HIST2H2AB, histone cluster 2 H2A family member b in Homo sapiens

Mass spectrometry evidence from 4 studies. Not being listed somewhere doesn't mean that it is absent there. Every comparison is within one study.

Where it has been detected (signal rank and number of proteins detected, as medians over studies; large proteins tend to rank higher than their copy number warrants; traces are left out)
- brain microvascular endothelial cells; #1500 of 4400 (2 studies, 970 to 2100)
- NALM-6 cells; #3000 of 8100 (1 study)
- K562 cells; #5100 of 8100 (1 study)

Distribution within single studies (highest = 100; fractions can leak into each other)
- MCF7 cells 100, HCC1569 cells 88, LCC2 cells 80, HCC70 cells 70, down to HCC1937 cells 25
- MCF7 cells 100, T47D cells 67, CAL-51 cells 56, SUM149PT cells 54, down to HCC38 cells 20